**EMP1-trafficking protein (PF3D7_0731100) in Plasmodium falciparum [Q8IBF1]**

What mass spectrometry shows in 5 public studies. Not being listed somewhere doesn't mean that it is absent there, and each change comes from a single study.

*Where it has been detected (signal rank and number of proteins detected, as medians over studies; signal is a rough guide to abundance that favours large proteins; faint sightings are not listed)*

- cultured cells | rank 1100 of 3800 (2 studies, 850 to 1400)
- stage V gametocytes | rank 1100 of 2300 (1 study)
- cultured cells (Plasmodium falciparum with Homo sapiens) | rank 1100 of 2500 (1 study)
- gametocytes | rank 1500 of 4300 (1 study)
- asexual blood stage (Plasmodium falciparum with Homo sapiens) | rank 2400 of 5900 (1 study)